Title: tm9sf2 (Transmembrane 9 superfamily member), Danio rerio

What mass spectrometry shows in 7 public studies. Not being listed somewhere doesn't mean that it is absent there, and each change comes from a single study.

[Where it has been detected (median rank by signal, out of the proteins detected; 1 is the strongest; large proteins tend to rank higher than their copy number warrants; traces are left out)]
PAC2 cells	rank 1100 of 6400 (1 study)
liver	rank 1600 of 5200 (1 study)
larva	rank 1900 of 3700 (2 studies, 660 to 3100)
atrium	rank 2500 of 5300 (1 study)
ventricle	rank 2500 of 5000 (1 study)
larval trunk	rank 3200 of 5700 (1 study)
sperm	rank 3000 of 4700 (1 study)